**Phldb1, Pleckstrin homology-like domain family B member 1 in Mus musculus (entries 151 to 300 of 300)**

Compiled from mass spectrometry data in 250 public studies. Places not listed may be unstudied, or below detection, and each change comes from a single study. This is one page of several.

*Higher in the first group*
* sorted male germ cells from mouse testis; round spermatids vs late diplotene spermatocytes: 58x (n=3)
* sorted male germ cells from mouse testis; early diplotene vs late pachytene spermatocytes: 6.6x (n=3)
* in vitro polarised CD4+ T cells from spleen and lymph nodes of mice; pathogenic Th2 (TSLP + anti-GITR) vs classical Th2 polarisation, in HDAC1 knockout cells: 1.4x (n=4)
* in vitro polarised CD4+ T cells from spleen and lymph nodes of mice; HDAC1 knockout vs wild type, under classical Th2 polarisation: 1.6x (n=4)

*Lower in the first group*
* decellularized extracellular matrix of colon from mice; DSS colitis day 80 vs healthy: 2.7x (n=5)
* EpCAM+ colonic epithelial cells sorted from distal colon of C57BL/6 mice; wild-type C. rodentium-attached cells (6 dpi) vs uninfected: 1.5x (n=3)
* EpCAM+ colonic epithelial cells sorted from distal colon of C57BL/6 mice; CRM12 C. rodentium-attached cells (6 dpi) vs uninfected: 1.5x (n=3)
* mouse embryonic fibroblasts and early iPSC colonies during reprogramming with Yamanaka factors; CYLD-deficient vs wild-type, day 4 of reprogramming: 1.8x (n=3)
* mouse embryonic fibroblasts and early iPSC colonies during reprogramming with Yamanaka factors; day 3 vs day 0 of reprogramming, wild-type: 2x (n=3)
* mouse embryonic fibroblasts and early iPSC colonies during reprogramming with Yamanaka factors; day 3 vs day 0 of reprogramming, CYLD-deficient: 1.7x (n=3)
* medium conditioned for 24 h by gonadal white adipose tissue adipocytes from high-fat-diet-fed mice; medium from Atg7 knockout adipocytes vs medium from wild type adipocytes, both on high-fat diet: 2.1x (n=4)
* heart of young mice; cardiac-specific Cox10 knockout vs wild type: 1.4x (n=5)
* mouse embryonic fibroblast (MEF) cells; osmotic stress (sucrose 450 mosm/L, 24 h) vs control medium, both mock transfected: 1.9x (n=5)
* mouse embryonic fibroblast (MEF) cells; osmotic stress (sucrose 450 mosm/L, 24 h) vs control medium, both Bpgm knockdown: 1.6x (n=5)
* oocyte-like cells (mini-oocytes) induced in culture from mouse embryonic stem cells vs fully grown oocytes collected from ovaries of mice; 4F mini-oocytes (day 21) vs in vivo fully grown oocytes: quantified only in In vivo oocytes (n=3)
* oocyte-like cells (mini-oocytes) induced in culture from mouse embryonic stem cells vs fully grown oocytes collected from ovaries of mice; 8F mini-oocytes (day 21) vs in vivo fully grown oocytes: 2.7x (n=3)
* back skin of adult mice; imiquimod with vehicle gel vs vehicle gel only: 1.6x (n=6)
* sorted male germ cells from mouse testis; zygotene vs leptotene spermatocytes: 5.1x (n=3)

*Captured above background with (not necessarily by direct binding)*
* streptavidin pull-downs of biotinylated proteins from cultured mouse embryonic cortical neurons; Myc-BirA*-TRIM9 deltaRING pull-down vs Myc-BirA* alone: 16x (n=2)
* streptavidin pull-downs of biotinylated proteins from cultured mouse embryonic cortical neurons; Myc-BirA*-TRIM67 deltaRING pull-down vs Myc-BirA* alone: 9.9x (n=2)
* streptavidin pull-downs of BirA*-fusion proximity labeling in mouse embryonic fibroblasts (MEFs); BirA*-Roquin-1 pull-down vs BirA* alone: 2.5x (n=4)
* anti-HDAC6 pull-downs from mouse fibroblast cells; HDAC6 pull-down in wild-type vs HDAC6 knockout cells, both infected with influenza A virus: 7.5x (n=3)
* streptavidin pull-downs from biotin-labelled mouse IMCD3 cells; cilia-targeted BioID2 vs BioID2 alone, both wild type: 2.1x (n=6, technical repeats)
* streptavidin pull-downs of biotinylated proteins from mouse im-PSC-C2 pancreatic fibroblasts; BirA*-GIT1 proximity labelling vs BirA* alone: quantified only in GIT1 bait (n=3)
* streptavidin pull-downs of biotinylated proteins from mouse im-PSC-C2 pancreatic fibroblasts; BirA*-ILK proximity labelling vs BirA* control: quantified only in ILK bait (n=3)
* streptavidin pull-downs of biotinylated proteins from mouse im-PSC-C2 pancreatic fibroblasts; BirA*-LPP proximity labelling vs BirA* alone: quantified only in LPP bait (n=3)
* streptavidin pull-downs of biotinylated proteins from mouse im-PSC-C2 pancreatic fibroblasts; BirA*-PINCH proximity labelling vs BirA* control: quantified only in PINCH bait (n=3); this study has 3 more such comparisons
* chromatin immunoprecipitates from formaldehyde-crosslinked lung of C57BL/6N mice; BMAL1 pull-down vs IgG control, ZT4: 2x (n=3)
* chromatin immunoprecipitates from formaldehyde-crosslinked lung of C57BL/6N mice; HOXA5 pull-down vs IgG control: quantified only in HOXA5 (n=4)
* streptavidin pull-downs from plantar paw skin of adult mice fed biotin water; Advillin-Cre TurboID vs Cre-negative control, both given biotin water: 2.5x (n=9)

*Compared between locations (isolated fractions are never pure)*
* extracellular vesicles from mouse 4T1 breast cancer cells; MoVes vs small EVs: 2.5x lower (n=3)
* Mus musculus; cerebellum vs frontal cortex: 1.5x higher (n=8)
* Mus musculus; GFP-positive interneurons vs GFP-negative cells, both sham: 1.8x higher (n=6)
* Mus musculus; dorsal spinal cord vs dorsal root ganglia: 1.7x lower (n=6)
* Mus musculus; liver vs brain: 1.8x lower (n=2)
* Mus musculus nuclear extract; lung vs liver, ZT7: 4.6x higher (n=3)
* heart tissue of mice; right atrium vs right ventricle: 1.9x lower (n=3)

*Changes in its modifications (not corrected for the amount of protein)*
* S1022 phosphorylation (Q6PDH0): ULK1/ULK2 double knockout mouse embryonic fibroblasts; HBSS starvation (1 h) vs fed DMEM, in ULK1-re-expressing cells: 1.7x lower (n=5)
* S1022 phosphorylation (Q6PDH0): mouse NMuMG mammary epithelial cells stably expressing the indicated construct; Fgfr2 lacking exon 18 overexpression vs GFP: 2x higher (n=4)
* S192 phosphorylation (Q6PDH0): ULK1/ULK2 double knockout mouse embryonic fibroblasts; human ULK1 re-expression vs vector control, both starved in HBSS: 7.6x higher (n=5)
* S223 phosphorylation (Q6PDH0): quiescent primary lung fibroblasts from mice, grown to confluence in culture; 32 °C vs 37 °C, both in 350 mOsm/l medium: 2x lower (n=2)
* S325 phosphorylation (Q6PDH0): mouse 3T3-L1 adipocytes differentiated in culture; dexamethasone vs untreated, both insulin-stimulated: 1.6x higher (n=4)
* S325 phosphorylation (Q6PDH0): quiescent primary lung fibroblasts from mice, grown to confluence in culture; 32 °C vs 37 °C, both in 350 mOsm/l medium: 1.4x higher (n=2)
* S335 phosphorylation (Q6PDH0): mouse embryonic stem cells grown in SILAC medium; cisplatin (5 µM, 4 h) vs untreated: 1.5x lower (n=6)
* S335 phosphorylation (Q6PDH0): mouse embryonic stem cells grown in SILAC medium; etoposide (0.5 µM, 4 h) vs untreated: 7.7x lower (n=2)
* S374 phosphorylation (Q6PDH0): 3T3-L1 adipocytes differentiated in culture from fibroblasts; BCNU and auranofin (2 h) vs untreated, both without insulin: 2.4x lower (n=4)
* S374 phosphorylation (Q6PDH0): mouse 3T3-L1 adipocytes differentiated in culture; LY2090314 (100 nM, 20 min) vs DMSO: quantified only in DMSO control (n=4)
* S374 phosphorylation (Q6PDH0): mouse 3T3-L1 adipocytes differentiated in culture; insulin (100 nM, 10 min) vs no insulin, in TNF-treated cells: 9.4x lower (n=4)
* S374 phosphorylation (Q6PDH0): mouse NIH3T3 cell clones stably expressing human Erk1; day 3 vs day 1 after plating, wild-type Erk1: 3.4x lower (n=3)
* S378 phosphorylation (Q6PDH0): mouse 3T3-L1 adipocytes differentiated in culture; insulin (100 nM, 10 min) vs no insulin, in control cells: 2x lower (n=6)
* S378 phosphorylation (Q6PDH0): mouse 3T3-L1 adipocytes differentiated in culture; insulin (100 nM, 10 min) vs no insulin, in TNF-treated cells: 2.1x lower (n=4)
* S378 phosphorylation (Q6PDH0): mouse 3T3-L1 adipocytes differentiated in culture; insulin (100 nM, 10 min) vs no insulin, in MPQ-treated cells: 1.9x lower (n=4)
* S378 phosphorylation (Q6PDH0): mouse 3T3-L1 adipocytes differentiated in culture; dexamethasone vs untreated, both insulin-stimulated: 1.5x higher (n=4)
* S382 phosphorylation (Q6PDH0): mouse 3T3-L1 adipocytes differentiated in culture; LY2090314 (100 nM, 20 min) vs DMSO: 2x lower (n=4)
* S382 phosphorylation (Q6PDH0): mouse 3T3-L1 adipocytes differentiated in culture; insulin (100 nM, 10 min) vs no insulin, in dexamethasone-treated cells: 2.7x higher (n=4)
* S382 phosphorylation (Q6PDH0): mouse 3T3-L1 adipocytes differentiated in culture; insulin (100 nM, 10 min) vs no insulin, in MPQ-treated cells: 1.7x higher (n=4)
* S382 phosphorylation (Q6PDH0): mouse 3T3-L1 adipocytes differentiated in culture; insulin (100 nM, 10 min) vs no insulin, in antimycin A-treated cells: 1.6x higher (n=4)
* S382 phosphorylation (Q6PDH0): mouse 3T3-L1 adipocytes differentiated in culture; dexamethasone vs untreated, both insulin-stimulated: 1.6x higher (n=4)
* S382 phosphorylation (Q6PDH0): mouse NIH3T3 cell clones stably expressing human Erk1; day 3 vs day 1 after plating, Erk1 R84H: 13x lower (n=3)
* S382 phosphorylation (Q6PDH0): mouse NIH3T3 cell clones stably expressing human Erk1; BVD-523 vs no inhibitor, Erk1 R84S, day 3: 4.7x lower (n=3)
* S387 phosphorylation (Q6PDH0): mouse 3T3-L1 adipocytes differentiated in culture; insulin (100 nM, 10 min) vs no insulin, in dexamethasone-treated cells: 2.4x higher (n=4)
* S387 phosphorylation (Q6PDH0): mouse 3T3-L1 adipocytes differentiated in culture; dexamethasone vs untreated, both unstimulated: 2.2x lower (n=4)
* S387 phosphorylation (Q6PDH0): mouse 3T3-L1 adipocytes differentiated in culture; antimycin A vs untreated, both unstimulated: 1.7x lower (n=4)
* S387 phosphorylation (Q6PDH0): ULK1/ULK2 double knockout mouse embryonic fibroblasts; HBSS starvation (1 h) vs fed DMEM, in ULK1-re-expressing cells: 2.1x lower (n=5)
* S387 phosphorylation (Q6PDH0): left ventricle tissue of adult mice; enalapril and metoprolol vs saline, in sham-operated mice: 3.2x higher (n=6)
* S387 phosphorylation (Q6PDH0): mouse NIH3T3 cell clones stably expressing human Erk1; day 3 vs day 1 after plating, wild-type Erk1: 5x lower (n=3)
* S387 phosphorylation (Q6PDH0): mouse NIH3T3 cell clones stably expressing human Erk1; day 3 vs day 1 after plating, Erk1 R84S: 6.7x lower (n=3)
* S387 phosphorylation (Q6PDH0): mouse NMuMG mammary epithelial cells stably expressing the indicated construct; Fgfr2 lacking exon 18 vs full-length Fgfr2: 1.6x higher (n=4)
* S405 phosphorylation (Q6PDH0): mouse 3T3-L1 adipocytes differentiated in culture; dexamethasone vs untreated, both insulin-stimulated: 2.7x higher (n=4)
* S405 phosphorylation (Q6PDH0): mouse 3T3-L1 adipocytes differentiated in culture; dexamethasone vs untreated, both unstimulated: 1.7x higher (n=4)
* S420 phosphorylation (Q6PDH0): mouse 3T3-L1 adipocytes differentiated in culture; dexamethasone vs untreated, both insulin-stimulated: 2.1x higher (n=4)
* S420 phosphorylation (Q6PDH0): ULK1/ULK2 double knockout mouse embryonic fibroblasts; HBSS starvation (1 h) vs fed DMEM, in ULK1-re-expressing cells: 1.7x lower (n=5)
* S420 phosphorylation (Q6PDH0): left ventricle tissue of adult mice; enalapril and metoprolol vs saline, in sham-operated mice: 2.4x higher (n=6)
* S431 phosphorylation (Q6PDH0): 3T3-L1 adipocytes differentiated in culture from fibroblasts; insulin stimulation vs no insulin, both untreated: 2.9x higher (n=4)
* S431 phosphorylation (Q6PDH0): mouse 3T3-L1 adipocytes differentiated in culture; insulin (100 nM, 10 min) vs no insulin, in control cells: 4.5x higher (n=6)
* S431 phosphorylation (Q6PDH0): mouse 3T3-L1 adipocytes differentiated in culture; insulin (100 nM, 10 min) vs no insulin, in dexamethasone-treated cells: 1.8x higher (n=4)
* S431 phosphorylation (Q6PDH0): mouse 3T3-L1 adipocytes differentiated in culture; insulin (100 nM, 10 min) vs no insulin, in TNF-treated cells: 2.5x higher (n=4)
* S431 phosphorylation (Q6PDH0): mouse 3T3-L1 adipocytes differentiated in culture; insulin (100 nM, 10 min) vs no insulin, in MPQ-treated cells: 6.5x higher (n=4); this study has 4 more such comparisons
* S431 phosphorylation (Q6PDH0): ULK1/ULK2 double knockout mouse embryonic fibroblasts; HBSS starvation (1 h) vs fed DMEM, in ULK1-re-expressing cells: 1.9x lower (n=5)
* S445 phosphorylation (Q6PDH0): mouse 3T3-L1 adipocytes differentiated in culture; dexamethasone vs untreated, both insulin-stimulated: 1.8x higher (n=4)
* S445 phosphorylation (Q6PDH0): mouse Ba/F3 pro-B cells expressing JAK2; JAK2 V617F vs wild-type JAK2, both untreated: 2x lower (n=4)
* S445 phosphorylation (Q6PDH0): ULK1/ULK2 double knockout mouse embryonic fibroblasts; HBSS starvation (1 h) vs fed DMEM, in ULK1-re-expressing cells: 1.7x lower (n=5)
* S445 phosphorylation (Q6PDH0): quiescent primary lung fibroblasts from mice, grown to confluence in culture; 32 °C vs 37 °C, both in 350 mOsm/l medium: 1.4x higher (n=2)
* S445 phosphorylation (Q6PDH0): mouse NIH3T3 cell clones stably expressing human Erk1; day 3 vs day 1 after plating, Erk1 R84H: 13x lower (n=3)
* S445 phosphorylation (Q6PDH0): mouse NIH3T3 cell clones stably expressing human Erk1; day 3 vs day 1 after plating, Erk1 R84S: 6.2x lower (n=3)
* S445 phosphorylation (Q6PDH0): mouse NIH3T3 cell clones stably expressing human Erk1; BVD-523 vs no inhibitor, Erk1 R84S, day 3: 3.3x lower (n=3)
* S463 phosphorylation (Q6PDH0): mouse 3T3-L1 adipocytes differentiated in culture; dexamethasone vs untreated, both insulin-stimulated: 1.8x higher (n=4)
* S463 phosphorylation (Q6PDH0): ULK1/ULK2 double knockout mouse embryonic fibroblasts; HBSS starvation (1 h) vs fed DMEM, in ULK1-re-expressing cells: 2x lower (n=5)
* S463 phosphorylation (Q6PDH0): quiescent primary lung fibroblasts from mice, grown to confluence in culture; 32 °C vs 37 °C, both in 350 mOsm/l medium: 1.4x higher (n=2)
* S472 phosphorylation (Q6PDH0): mouse 3T3-L1 adipocytes differentiated in culture; insulin (100 nM, 10 min) vs no insulin, in control cells: 2x lower (n=6)
* S472 phosphorylation (Q6PDH0): mouse 3T3-L1 adipocytes differentiated in culture; insulin (100 nM, 10 min) vs no insulin, in TNF-treated cells: 1.6x lower (n=4)
* S472 phosphorylation (Q6PDH0): mouse 3T3-L1 adipocytes differentiated in culture; insulin (100 nM, 10 min) vs no insulin, in antimycin A-treated cells: 1.5x lower (n=4)
* S472 phosphorylation (Q6PDH0): mouse 3T3-L1 adipocytes differentiated in culture; dexamethasone vs untreated, both insulin-stimulated: 1.7x higher (n=4)
* S472 phosphorylation (Q6PDH0): mouse Ba/F3 pro-B cells expressing JAK2 V617F; Ybx1 shRNA knockdown vs non-targeting shRNA: 1.6x lower (n=4)
* S491 phosphorylation (Q6PDH0): mouse 3T3-L1 adipocytes differentiated in culture; insulin (100 nM, 10 min) vs no insulin, in dexamethasone-treated cells: 2.4x higher (n=4)
* S491 phosphorylation (Q6PDH0): mouse 3T3-L1 adipocytes differentiated in culture; dexamethasone vs untreated, both insulin-stimulated: 2.1x higher (n=4)
* S491 phosphorylation (Q6PDH0): quiescent primary lung fibroblasts from mice, grown to confluence in culture; 32 °C vs 37 °C, both in 350 mOsm/l medium: 2x lower (n=2)
* S491 phosphorylation (Q6PDH0): mouse NIH3T3 cell clones stably expressing human Erk1; day 3 vs day 1 after plating, wild-type Erk1: 3.7x lower (n=3)
* S51 phosphorylation (Q6PDH0): 3T3-L1 adipocytes differentiated in culture from fibroblasts; insulin stimulation vs no insulin, both untreated: 2x higher (n=4)
* S520 phosphorylation (Q6PDH0): mouse 3T3-L1 adipocytes differentiated in culture; dexamethasone vs untreated, both insulin-stimulated: 1.7x higher (n=4)
* S520 phosphorylation (Q6PDH0): mouse embryonic stem cells (E14TG2a) differentiated towards epiblast-like cells; 6 h of epiblast-like cell induction vs untreated: 2.8x higher (n=4)
* S520 phosphorylation (Q6PDH0): mouse embryonic stem cells (E14TG2a) differentiated towards epiblast-like cells; 24 h of epiblast-like cell induction vs untreated: 3.3x higher (n=4)
* S520 phosphorylation (Q6PDH0): mouse embryonic stem cells (E14TG2a) differentiated towards epiblast-like cells; 72 h of epiblast-like cell induction vs untreated: 3.2x higher (n=4)
* S520 phosphorylation (Q6PDH0): mouse NIH3T3 cell clones stably expressing human Erk1; BVD-523 vs no inhibitor, Erk1 R84S, day 3: 4.5x lower (n=3)
* S522 phosphorylation (Q6PDH0): mouse 3T3-L1 adipocytes differentiated in culture; dexamethasone vs untreated, both insulin-stimulated: 1.6x higher (n=4)
* S522 phosphorylation (Q6PDH0): mouse Ba/F3 cells expressing FLT3-ITD with the insertion in the juxtamembrane domain; quizartinib (24 h) vs untreated: 1.5x lower (n=4)
* S522 phosphorylation (Q6PDH0): mouse embryonic stem cells (E14TG2a) differentiated towards epiblast-like cells; 6 h of epiblast-like cell induction vs untreated: 2.8x higher (n=4)
* S522 phosphorylation (Q6PDH0): mouse embryonic stem cells (E14TG2a) differentiated towards epiblast-like cells; 24 h of epiblast-like cell induction vs untreated: 3.3x higher (n=4)
* S522 phosphorylation (Q6PDH0): mouse embryonic stem cells (E14TG2a) differentiated towards epiblast-like cells; 72 h of epiblast-like cell induction vs untreated: 3.2x higher (n=4)
* S522 phosphorylation (Q6PDH0): quiescent primary lung fibroblasts from mice, grown to confluence in culture; 32 °C vs 37 °C, both in 350 mOsm/l medium: 1.3x higher (n=2)
* S522 phosphorylation (Q6PDH0): mouse NIH3T3 cell clones stably expressing human Erk1; day 3 vs day 1 after plating, Erk1 R84H: 2.1x lower (n=3)
* S528 phosphorylation (Q6PDH0): mouse 3T3-L1 adipocytes differentiated in culture; chronic insulin vs untreated, both insulin-stimulated: 1.7x higher (n=4)
* S535 phosphorylation (Q6PDH0): hippocampus of adult male C57BL/6N mice; pilocarpine-induced status epilepticus vs mock treatment, both 24 h after, diazepam given to both: 1.5x lower (n=4)
* S541 phosphorylation (Q6PDH0): mouse 3T3-L1 adipocytes differentiated in culture; insulin (100 nM, 10 min) vs no insulin, in control cells: 1.8x lower (n=6)
* S541 phosphorylation (Q6PDH0): mouse embryonic stem cells (E14TG2a) differentiated towards epiblast-like cells; 24 h of epiblast-like cell induction vs untreated: 5.4x higher (n=4)
* S541 phosphorylation (Q6PDH0): mouse embryonic stem cells (E14TG2a) differentiated towards epiblast-like cells; 72 h of epiblast-like cell induction vs untreated: 3.9x higher (n=4)
* S553 phosphorylation (Q6PDH0): mouse 3T3-L1 adipocytes differentiated in culture; LY2090314 (100 nM, 20 min) vs DMSO: quantified only in DMSO control (n=4)
* S553 phosphorylation (Q6PDH0): mouse 3T3-L1 adipocytes differentiated in culture; insulin (100 nM, 10 min) vs no insulin, in control cells: 2.4x lower (n=6)
* S553 phosphorylation (Q6PDH0): mouse 3T3-L1 adipocytes differentiated in culture; insulin (100 nM, 10 min) vs no insulin, in TNF-treated cells: 2x lower (n=4)
* S553 phosphorylation (Q6PDH0): mouse 3T3-L1 adipocytes differentiated in culture; insulin (100 nM, 10 min) vs no insulin, in MPQ-treated cells: 2.1x lower (n=4)
* S553 phosphorylation (Q6PDH0): mouse embryonic stem cells (E14TG2a) differentiated towards epiblast-like cells; 24 h of epiblast-like cell induction vs untreated: 5.2x higher (n=4)
* S553 phosphorylation (Q6PDH0): mouse embryonic stem cells (E14TG2a) differentiated towards epiblast-like cells; 72 h of epiblast-like cell induction vs untreated: 3.9x higher (n=4)
* S553 and/or S557 phosphorylation (Q6PDH0): mouse Ba/F3 pro-B cells expressing JAK2; EPO vs untreated, wild-type JAK2: 2x lower (n=4)
* S553 and/or S557 phosphorylation (Q6PDH0): mouse Ba/F3 pro-B cells expressing JAK2; ruxolitinib and EPO vs EPO alone, wild-type JAK2: 2.9x higher (n=4)
* S557 phosphorylation (Q6PDH0): mouse 3T3-L1 adipocytes differentiated in culture; LY2090314 (100 nM, 20 min) vs DMSO: quantified only in DMSO control (n=4)
* S565 phosphorylation (Q6PDH0): mouse 3T3-L1 adipocytes differentiated in culture; chronic insulin vs untreated, both insulin-stimulated: 2.3x lower (n=4)
* S565 phosphorylation (Q6PDH0): mouse Ba/F3 pro-B cells expressing JAK2; EPO vs untreated, wild-type JAK2: 1.7x higher (n=4)
* S565 phosphorylation (Q6PDH0): mouse Ba/F3 pro-B cells expressing JAK2; ruxolitinib and EPO vs EPO alone, wild-type JAK2: 2.1x lower (n=4)
* S565 phosphorylation (Q6PDH0): brain (anterior left hemisphere) of mice; P301S (PS19) tauopathy model vs wild type: 1.8x higher (n=4)
* S565 phosphorylation (Q6PDH0): mouse NIH3T3 cell clones stably expressing human Erk1; day 3 vs day 1 after plating, Erk1 R84H: 11x lower (n=3)
* S565 phosphorylation (Q6PDH0): mouse NIH3T3 cell clones stably expressing human Erk1; day 3 vs day 1 after plating, Erk1 R84S: 2.9x lower (n=3)
* S565 phosphorylation (Q6PDH0): mouse NIH3T3 cell clones stably expressing human Erk1; BVD-523 vs no inhibitor, Erk1 R84S, day 3: 5.3x lower (n=3)
* S580 phosphorylation (Q6PDH0): mouse NIH3T3 cell clones stably expressing human Erk1; day 3 vs day 1 after plating, Erk1 R84H: 7.5x lower (n=3)
* S585 phosphorylation (Q6PDH0): mouse 3T3-L1 adipocytes differentiated in culture; dexamethasone vs untreated, both insulin-stimulated: 1.7x higher (n=4)
* S585 phosphorylation (Q6PDH0): mouse NIH3T3 cell clones stably expressing human Erk1; day 3 vs day 1 after plating, Erk1 R84H: 12x lower (n=3)
* S683 phosphorylation (Q6PDH0): ULK1/ULK2 double knockout mouse embryonic fibroblasts; HBSS starvation (1 h) vs fed DMEM, in ULK1-re-expressing cells: 2.1x lower (n=5)
* S687 phosphorylation (Q6PDH0): ULK1/ULK2 double knockout mouse embryonic fibroblasts; HBSS starvation (1 h) vs fed DMEM, in ULK1-re-expressing cells: 2.1x higher (n=5)
* S687 phosphorylation (Q6PDH0): ULK1/ULK2 double knockout mouse embryonic fibroblasts; human ULK1 re-expression vs vector control, both starved in HBSS: 2.1x higher (n=5)
* S976 phosphorylation (Q6PDH0): 3T3-L1 adipocytes differentiated in culture from fibroblasts; BCNU and auranofin (2 h) vs untreated, both stimulated with insulin: 1.8x lower (n=4)
* S976 phosphorylation (Q6PDH0): 3T3-L1 adipocytes differentiated in culture from fibroblasts; insulin stimulation vs no insulin, both untreated: 3.4x higher (n=4)
* S976 phosphorylation (Q6PDH0): mouse 3T3-L1 adipocytes differentiated in culture; insulin (100 nM, 10 min) vs no insulin, in dexamethasone-treated cells: 3.9x higher (n=4)
* S976 phosphorylation (Q6PDH0): mouse 3T3-L1 adipocytes differentiated in culture; insulin (100 nM, 10 min) vs no insulin, in MPQ-treated cells: 2.1x higher (n=4)
* S976 phosphorylation (Q6PDH0): mouse 3T3-L1 adipocytes differentiated in culture; dexamethasone vs untreated, both insulin-stimulated: 1.6x higher (n=4)
* S976 phosphorylation (Q6PDH0): ULK1/ULK2 double knockout mouse embryonic fibroblasts; HBSS starvation (1 h) vs fed DMEM, in ULK1-re-expressing cells: 3x lower (n=5)
* T518 phosphorylation (Q6PDH0): mouse 3T3-L1 adipocytes differentiated in culture; insulin (100 nM, 10 min) vs no insulin, in control cells: 3.6x lower (n=6)
* T518 phosphorylation (Q6PDH0): mouse 3T3-L1 adipocytes differentiated in culture; insulin (100 nM, 10 min) vs no insulin, in chronic insulin-treated cells: 2.5x lower (n=4)
* T518 phosphorylation (Q6PDH0): mouse 3T3-L1 adipocytes differentiated in culture; insulin (100 nM, 10 min) vs no insulin, in dexamethasone-treated cells: 2.3x lower (n=4)
* T518 phosphorylation (Q6PDH0): mouse 3T3-L1 adipocytes differentiated in culture; insulin (100 nM, 10 min) vs no insulin, in TNF-treated cells: 2.6x lower (n=4); this study has 3 more such comparisons
* T518 phosphorylation (Q6PDH0): mouse NIH3T3 cell clones stably expressing human Erk1; BVD-523 vs no inhibitor, Erk1 R84S, day 3: 3.2x lower (n=3)
* T524 phosphorylation (Q6PDH0): mouse 3T3-L1 adipocytes differentiated in culture; chronic insulin vs untreated, both insulin-stimulated: 1.6x higher (n=4)